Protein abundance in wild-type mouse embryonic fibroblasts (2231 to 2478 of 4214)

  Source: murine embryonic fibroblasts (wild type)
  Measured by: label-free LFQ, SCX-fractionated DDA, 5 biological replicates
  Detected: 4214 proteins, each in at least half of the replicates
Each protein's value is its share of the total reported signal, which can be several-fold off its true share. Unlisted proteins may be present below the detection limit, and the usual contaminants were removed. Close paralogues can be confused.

gene_name	accession	name	abundance (ppm)	detected_in
Kif2a	P28740	Kinesin-like protein KIF2A	41	5/5
Gmds	Q8K0C9	GDP-mannose 4,6 dehydratase	41	5/5
Smad2	Q62432	Mothers against decapentaplegic homolog 2	41	5/5
Cbr3	Q8K354	Carbonyl reductase [NADPH] 3	41	5/5
Snw1	Q9CSN1	SNW domain-containing protein 1	41	5/5
Bag1	Q60739	BAG family molecular chaperone regulator 1	41	5/5
Ppfia1	B2RXW8	Ppfia1 protein	40	5/5
Abhd14b	Q8VCR7	Putative protein-lysine deacylase ABHD14B	40	5/5
Anpep	P97449	Aminopeptidase N	40	5/5
Mad2l1	Q9Z1B5	Mitotic spindle assembly checkpoint protein MAD2A	40	3/5
Rpe	Q8VEE0	Ribulose-phosphate 3-epimerase	40	5/5
Gtf2b	P62915	Transcription initiation factor IIB	40	5/5
Pes1	Q9EQ61	Pescadillo homolog	40	5/5
Ciapin1	Q8WTY4	Anamorsin	40	5/5
Nup153	E9Q3G8	Nuclear pore complex protein Nup153	40	5/5
Gipc1	Q9Z0G0	PDZ domain-containing protein GIPC1	40	5/5
Bop1	P97452	Ribosome biogenesis protein BOP1	40	5/5
Zfr	O88532	Zinc finger RNA-binding protein	40	5/5
Vcpip1	Q8CDG3	Deubiquitinating protein VCPIP1	40	5/5
Wdr43	Q6ZQL4	WD repeat-containing protein 43	40	5/5
Fundc2	Q9D6K8	FUN14 domain-containing protein 2	40	4/5
Ufsp2	Q99K23	Ufm1-specific protease 2	40	5/5
Larp4b	Q6A0A2	La-related protein 4B	40	5/5
Ndufs7	Q9DC70	NADH dehydrogenase [ubiquinone] iron-sulfur protein 7, mitochondrial	40	5/5
Slc1a4	O35874	Neutral amino acid transporter A	40	5/5
Nup54	Q8BTS4	Nuclear pore complex protein Nup54	40	5/5
Gnaq	P21279	Guanine nucleotide-binding protein G(q) subunit alpha	40	5/5
Cnot1	Q6ZQ08	CCR4-NOT transcription complex subunit 1	40	5/5
Dohh	Q99LN9	Deoxyhypusine hydroxylase	40	5/5
Fam177a1	Q8BR63	Protein FAM177A1	40	5/5
Arhgef10	Q8C033	Rho guanine nucleotide exchange factor 10	40	4/5
Pdk3	Q922H2	[Pyruvate dehydrogenase (acetyl-transferring)] kinase isozyme 3, mitochondrial	40	5/5
Abraxas2	Q3TCJ1	BRISC complex subunit Abraxas 2	40	5/5
Fkbp14	P59024	Peptidyl-prolyl cis-trans isomerase FKBP14	40	5/5
Ankrd17	Q99NH0	Ankyrin repeat domain-containing protein 17	40	5/5
Gatad2b	Q8VHR5	Transcriptional repressor p66-beta	40	5/5
Ric8a	Q3TIR3	Chaperone Ric-8A	40	5/5
Raph1	F2Z3U3	Ras association (RalGDS/AF-6) and pleckstrin homology domains 1	40	5/5
Fabp3	P11404	Fatty acid-binding protein, heart	40	5/5
Nt5c2	Q3V1L4	Cytosolic purine 5'-nucleotidase	39	5/5
Cul5	Q9D5V5	Cullin-5	39	5/5
Ppp1r9b	Q6R891	Neurabin-2	39	5/5
Chmp2a	Q9DB34	Charged multivesicular body protein 2a	39	5/5
Ccdc6	D3YZP9	Coiled-coil domain-containing protein 6	39	5/5
Clpx	Q9JHS4	ATP-dependent clpX-like chaperone, mitochondrial	39	5/5
Map1s	Q8C052	Microtubule-associated protein 1S	39	5/5
Txlna	Q6PAM1	Alpha-taxilin	39	5/5
Arln	Q99M08	Sarcoplasmic/endoplasmic reticulum calcium ATPase regulator ARLN	39	5/5
Rab35	Q6PHN9	Ras-related protein Rab-35	39	5/5
Slc25a13	Q9QXX4	Electrogenic aspartate/glutamate antiporter SLC25A13, mitochondrial	39	5/5
Prrc2a	Q7TSC1	Protein PRRC2A	39	5/5
Numbl	O08919	Numb-like protein	39	5/5
Ssu72	Q9CY97	RNA polymerase II subunit A C-terminal domain phosphatase SSU72	39	5/5
Galnt2	Q6PB93	Polypeptide N-acetylgalactosaminyltransferase 2	39	5/5
Spag7	Q7TNE3	Sperm-associated antigen 7	39	5/5
Adissp	Q9D1K7	Adipose-secreted signaling protein	39	5/5
Uck2	Q99PM9	Uridine-cytidine kinase 2	39	5/5
Rps6ka3	P18654	Ribosomal protein S6 kinase alpha-3	39	5/5
Ube3a	O08759	Ubiquitin-protein ligase E3A	39	5/5
Mta2	Q9R190	Metastasis-associated protein MTA2	39	5/5
Cpsf7	Q8BTV2	Cleavage and polyadenylation specificity factor subunit 7	39	5/5
Rnaset2b/Rnaset2a	C0HKG6	Ribonuclease T2-B	39	5/5
Tor1aip2	Q8BYU6	Torsin-1A-interacting protein 2	39	5/5
Cul2	Q9D4H8	Cullin-2	39	5/5
Lnpk	Q7TQ95	Endoplasmic reticulum junction formation protein lunapark	39	5/5
Gga1	Q8R0H9	ADP-ribosylation factor-binding protein GGA1	39	5/5
Kras	P32883	GTPase KRas	39	4/5
Rad23a	P54726	UV excision repair protein RAD23 homolog A	39	5/5
Plek	Q9JHK5	Pleckstrin	39	5/5
Nfs1	Q9Z1J3	Cysteine desulfurase	39	5/5
Ndufv3	Q3U422	NADH:ubiquinone oxidoreductase core subunit V3	38	5/5
Diaph1	O08808	Protein diaphanous homolog 1	38	5/5
Enoph1	Q8BGB7	Enolase-phosphatase E1	38	5/5
Ptp4a2/Ptp4a1	O70274	Protein tyrosine phosphatase type IVA 2	38	5/5
Septin6	Q9R1T4	Septin-6	38	5/5
Mov10	P23249	Putative helicase MOV-10	38	5/5
Apoo	Q9DCZ4	MICOS complex subunit Mic26	38	5/5
Apmap	Q9D7N9	Adipocyte plasma membrane-associated protein	38	5/5
Ptrhd1	D3Z4S3	Putative peptidyl-tRNA hydrolase PTRHD1	38	5/5
Atxn2	O70305	Ataxin-2	38	5/5
Rab23	P35288	Ras-related protein Rab-23	38	5/5
Urm1	Q9D2P4	Ubiquitin-related modifier 1	38	4/5
Golga5	Q9QYE6	Golgin subfamily A member 5	38	5/5
Tmx2	Q9D710	Thioredoxin-related transmembrane protein 2	38	5/5
Sra1	Q80VJ2	Steroid receptor RNA activator 1	38	5/5
Cog6	Q8R3I3	Conserved oligomeric Golgi complex subunit 6	38	5/5
Cmc1	Q9CPZ8	COX assembly mitochondrial protein homolog	38	5/5
Ndufb7	Q9CR61	NADH dehydrogenase [ubiquinone] 1 beta subcomplex subunit 7	38	5/5
Fis1	Q9CQ92	Mitochondrial fission 1 protein	38	5/5
Lmnb2	P21619	Lamin-B2	38	5/5
Sec16a	E9QAT4	Protein transport protein Sec16A	38	5/5
Pik3r1	P26450	Phosphatidylinositol 3-kinase regulatory subunit alpha	38	3/5
Washc1	Q8VDD8	WASH complex subunit 1	38	5/5
Pnpt1	Q8K1R3	Polyribonucleotide nucleotidyltransferase 1, mitochondrial	38	5/5
Exoc2	Q9D4H1	Exocyst complex component 2	38	5/5
Ptpn1	P35821	Tyrosine-protein phosphatase non-receptor type 1	38	5/5
Nfkb1	P25799	Nuclear factor NF-kappa-B p105 subunit	38	5/5
Sh3glb2	Q8R3V5	Endophilin-B2	38	5/5
Pxn	Q8VI36	Paxillin	38	5/5
Dysf	Q9ESD7	Dysferlin	37	5/5
Phldb1	Q6PDH0	Pleckstrin homology-like domain family B member 1	37	5/5
Usp8	Q80U87	Ubiquitin carboxyl-terminal hydrolase 8	37	5/5
Irf2bp2	E9Q1P8	Interferon regulatory factor 2-binding protein 2	37	5/5
Tsc22d2	E9Q7M2	TSC22 domain family protein 2	37	5/5
Fnbp1	Q80TY0	Formin-binding protein 1	37	5/5
Pspc1	Q8R326	Paraspeckle component 1	37	5/5
Hint2	Q9D0S9	Adenosine 5'-monophosphoramidase HINT2	37	5/5
Ddx50	Q99MJ9	ATP-dependent RNA helicase DDX50	37	5/5
Cstf2	Q8BIQ5	Cleavage stimulation factor subunit 2	37	5/5
Nsdhl	Q9R1J0	Sterol-4-alpha-carboxylate 3-dehydrogenase, decarboxylating	37	5/5
Arfgef2	A2A5R2	Brefeldin A-inhibited guanine nucleotide-exchange protein 2	37	5/5
Ebna1bp2	Q9D903	Probable rRNA-processing protein EBP2	37	5/5
Vav1	P27870	Proto-oncogene vav	37	4/5
Prkcd	P28867	Protein kinase C delta type	37	5/5
Ano6	Q6P9J9	Anoctamin-6	37	5/5
Acyp1	P56376	Acylphosphatase-1	37	5/5
Pip4p2	Q9CZX7	Type 2 phosphatidylinositol 4,5-bisphosphate 4-phosphatase	37	5/5
Stk3	Q9JI10	Serine/threonine-protein kinase 3	37	5/5
Sptlc1	O35704	Serine palmitoyltransferase 1	37	5/5
Nudt9	Q8BVU5	ADP-ribose pyrophosphatase, mitochondrial	37	5/5
Cd68	P31996	Macrosialin	37	5/5
Vps35l	Q8BWQ6	VPS35 endosomal protein-sorting factor-like	37	5/5
Dnaaf10	Q8BGF3	Dynein axonemal assembly factor 10	37	5/5
Eif2b3	B1AUN2	Translation initiation factor eIF2B subunit gamma	37	5/5
Lsm8	Q6ZWM4	U6 snRNA-associated Sm-like protein LSm8	37	5/5
Lbr	Q3U9G9	Delta(14)-sterol reductase LBR	37	5/5
Chmp1a	Q921W0	Charged multivesicular body protein 1a	37	5/5
Ak5	Q920P5	Adenylate kinase isoenzyme 5	37	5/5
Irf3	P70671	Interferon regulatory factor 3	37	5/5
Aak1	Q3UHJ0	AP2-associated protein kinase 1	37	5/5
Plcg2	Q8CIH5	1-phosphatidylinositol 4,5-bisphosphate phosphodiesterase gamma-2	37	5/5
Htatip2	Q9Z2G9	Protein HTATIP2	37	5/5
P3h3	Q8CG70	Prolyl 3-hydroxylase 3	37	5/5
Arhgef7	A0A0R4J0X8	Rho guanine nucleotide exchange factor	37	5/5
Wnk1	P83741	Serine/threonine-protein kinase WNK1	37	5/5
Washc4	Q3UMB9	WASH complex subunit 4	37	5/5
Actr10	Q9QZB7	Actin-related protein 10	37	5/5
Gtf2e2	Q9D902	General transcription factor IIE subunit 2	37	5/5
Cryz	P47199	Quinone oxidoreductase	37	5/5
Chmp5	Q9D7S9	Charged multivesicular body protein 5	37	5/5
Osbpl11	Q8CI95	Oxysterol-binding protein-related protein 11	37	5/5
Fnta	Q61239	Protein farnesyltransferase/geranylgeranyltransferase type-1 subunit alpha	36	5/5
Hspb8	Q9JK92	Heat shock protein beta-8	36	5/5
Inpp1	P49442	Inositol polyphosphate 1-phosphatase	36	5/5
Rab4b	Q91ZR1	Ras-related protein Rab-4B	36	5/5
Adprs	Q8CG72	ADP-ribosylhydrolase ARH3	36	5/5
Prpf3	Q922U1	U4/U6 small nuclear ribonucleoprotein Prp3	36	5/5
Aida	Q8C4Q6	Axin interactor, dorsalization-associated protein	36	5/5
Scaf8	Q6DID3	SR-related and CTD-associated factor 8	36	5/5
Tkfc	Q8VC30	Triokinase/FMN cyclase	36	5/5
Dcaf8	Q8N7N5	DDB1- and CUL4-associated factor 8	36	5/5
Dok1	P97465	Docking protein 1	36	5/5
Coa3	Q9D2R6	Cytochrome c oxidase assembly factor 3 homolog, mitochondrial	36	5/5
Gnpda2	Q9CRC9	Glucosamine-6-phosphate deaminase 2	36	5/5
Ifit1	Q64282	Antiviral innate immune response effector IFIT1	36	5/5
Rab3gap2	Q8BMG7	Rab3 GTPase-activating protein non-catalytic subunit	36	5/5
Ncf2	O70145	Neutrophil cytosol factor 2	36	4/5
H6pd	Q8CFX1	GDH/6PGL endoplasmic bifunctional protein	36	5/5
Pip4k2c	Q91XU3	Phosphatidylinositol 5-phosphate 4-kinase type-2 gamma	36	5/5
Nhlrc2	Q8BZW8	NHL repeat-containing protein 2	36	5/5
Gtf2f2	Q8R0A0	General transcription factor IIF subunit 2	36	5/5
Gfm1	Q8K0D5	Elongation factor G, mitochondrial	36	5/5
Atg3	Q9CPX6	Ubiquitin-like-conjugating enzyme ATG3	36	5/5
Vps26c	O35075	Vacuolar protein sorting-associated protein 26C	36	5/5
Itsn1	Q9Z0R4	Intersectin-1	36	5/5
Ghitm	Q91VC9	Growth hormone-inducible transmembrane protein	36	3/5
Tra2a	Q6PFR5	Transformer-2 protein homolog alpha	36	5/5
Git1	Q68FF6	ARF GTPase-activating protein GIT1	36	5/5
Mrps6	P58064	Small ribosomal subunit protein bS6m	36	5/5
Prdm11	A2AGX3	PR domain-containing protein 11	36	4/5
Osbpl9	A2A8Z1	Oxysterol-binding protein-related protein 9	36	5/5
Ncs1	Q8BNY6	Neuronal calcium sensor 1	35	5/5
Zc2hc1a	Q8BJH1	Zinc finger C2HC domain-containing protein 1A	35	5/5
Slirp	Q9D8T7	SRA stem-loop-interacting RNA-binding protein, mitochondrial	35	4/5
Ddx42	Q810A7	ATP-dependent RNA helicase DDX42	35	5/5
Q9D937	Q9D937	Uncharacterized protein C11orf98 homolog	35	5/5
Cxcl12	P40224	Stromal cell-derived factor 1	35	5/5
Dnaja3	Q99M87	DnaJ homolog subfamily A member 3, mitochondrial	35	5/5
Mrc1	Q61830	Macrophage mannose receptor 1	35	5/5
Ndufb11	O09111	NADH dehydrogenase [ubiquinone] 1 beta subcomplex subunit 11, mitochondrial	35	5/5
Polr2l	P62876	DNA-directed RNA polymerases I, II, and III subunit RPABC5	35	4/5
Brcc3	P46737	Lys-63-specific deubiquitinase BRCC36	35	5/5
Sdf4	Q61112	45 kDa calcium-binding protein	35	5/5
Amdhd2	Q8JZV7	N-acetylglucosamine-6-phosphate deacetylase	35	5/5
Ubl5	Q9EPV8	Ubiquitin-like protein 5	35	4/5
Epha2	Q03145	Ephrin type-A receptor 2	35	5/5
Ctps2	P70303	CTP synthase 2	35	5/5
Rwdd4	Q9CPR1	RWD domain-containing protein 4	35	5/5
Snx27	Q3UHD6	Sorting nexin-27	35	5/5
Gpd1l	Q3ULJ0	Glycerol-3-phosphate dehydrogenase 1-like protein	35	5/5
Nipsnap2	O55126	Protein NipSnap homolog 2	35	5/5
Crlf3	Q9Z2L7	Cytokine receptor-like factor 3	35	4/5
Ube2o	Q6ZPJ3	(E3-independent) E2 ubiquitin-conjugating enzyme UBE2O	35	5/5
Mccc1	Q99MR8	Methylcrotonoyl-CoA carboxylase subunit alpha, mitochondrial	35	5/5
Frmd8	Q3UFK8	FERM domain-containing protein 8	35	5/5
Mta1	Q8K4B0	Metastasis-associated protein MTA1	35	5/5
Abcg2	Q7TMS5	Broad substrate specificity ATP-binding cassette transporter ABCG2	35	5/5
Atl2	Q6PA06	Atlastin-2	35	5/5
Vac14	Q80WQ2	Protein VAC14 homolog	35	5/5
Ttf2	Q5NC05	Transcription termination factor 2	35	4/5
Polr2j	O08740	DNA-directed RNA polymerase II subunit RPB11	35	5/5
Des	P31001	Desmin	35	5/5
Nhlrc3	Q8CCH2	NHL repeat-containing protein 3	35	5/5
Sel1l	Q9Z2G6	Protein sel-1 homolog 1	35	5/5
Snapin	Q9Z266	SNARE-associated protein Snapin	35	5/5
Plcb3	P51432	1-phosphatidylinositol 4,5-bisphosphate phosphodiesterase beta-3	35	5/5
Pfkp	Q9WUA3	ATP-dependent 6-phosphofructokinase, platelet type	35	5/5
M6pr	P24668	Cation-dependent mannose-6-phosphate receptor	35	5/5
Golga3	P55937	Golgin subfamily A member 3	34	5/5
Xpot	Q9CRT8	Exportin-T	34	5/5
Ppp2r5e	Q61151	Serine/threonine-protein phosphatase 2A 56 kDa regulatory subunit epsilon isoform	34	5/5
Sypl1	D6RFU9	Synaptophysin like 1	34	5/5
Mrps34	Q9JIK9	Small ribosomal subunit protein mS34	34	5/5
Maob	Q8BW75	Amine oxidase [flavin-containing] B	34	4/5
Ap1s1	P61967	AP-1 complex subunit sigma-1A	34	5/5
Nubp1	Q9R060	Cytosolic Fe-S cluster assembly factor NUBP1	34	5/5
Rprd1b	Q9CSU0	Regulation of nuclear pre-mRNA domain-containing protein 1B	34	5/5
Cst3	P21460	Cystatin-C	34	5/5
Nubp2	Q9R061	Cytosolic Fe-S cluster assembly factor NUBP2	34	5/5
Ada	P03958	Adenosine deaminase	34	5/5
Dap	Q91XC8	Death-associated protein 1	34	5/5
Nup214	Q80U93	Nuclear pore complex protein Nup214	34	5/5
Pex5	O09012	Peroxisomal targeting signal 1 receptor	34	5/5
Eps15	P42567	Epidermal growth factor receptor substrate 15	34	5/5
Ndufb6	Q3UIU2	NADH dehydrogenase [ubiquinone] 1 beta subcomplex subunit 6	34	5/5
Dnaja4	Q9JMC3	DnaJ homolog subfamily A member 4	34	5/5
Clptm1	Q8VBZ3	Putative lipid scramblase CLPTM1	34	5/5
Vwa8	Q8CC88	von Willebrand factor A domain-containing protein 8	34	5/5
Smc3	Q9CW03	Structural maintenance of chromosomes protein 3	34	5/5
Renbp	P82343	N-acylglucosamine 2-epimerase	34	4/5
Acsf2	Q8VCW8	Medium-chain acyl-CoA ligase ACSF2, mitochondrial	34	5/5
Gna13	P27601	Guanine nucleotide-binding protein subunit alpha-13	34	5/5
Lemd2	Q6DVA0	LEM domain-containing protein 2	34	5/5
Cstf3	Q99LI7	Cleavage stimulation factor subunit 3	34	5/5
Map4k4	B2RUE8	non-specific serine/threonine protein kinase	34	5/5
Mrps35	Q8BJZ4	Small ribosomal subunit protein mS35	34	5/5
Dnajc1	Q61712	DnaJ homolog subfamily C member 1	34	5/5
Pgpep1	Q9ESW8	Pyroglutamyl-peptidase 1	34	5/5
Serpinf1	P97298	Pigment epithelium-derived factor	34	5/5
Dctn6	Q9WUB4	Dynactin subunit 6	34	5/5
Mrps22	Q9CXW2	Small ribosomal subunit protein mS22	34	5/5
Stk39	Q9Z1W9	STE20/SPS1-related proline-alanine-rich protein kinase	34	4/5
Pex14	Q9R0A0	Peroxisomal membrane protein PEX14	34	5/5
Sf3b6	P59708	Splicing factor 3B subunit 6	34	5/5
Mrps23	Q8VE22	Small ribosomal subunit protein mS23	34	5/5
Fip1l1	Q9D824	Pre-mRNA 3'-end-processing factor FIP1	34	5/5
Mia3	Q8BI84	Transport and Golgi organization protein 1 homolog	34	5/5
Dglucy	Q8BH86	D-glutamate cyclase, mitochondrial	34	5/5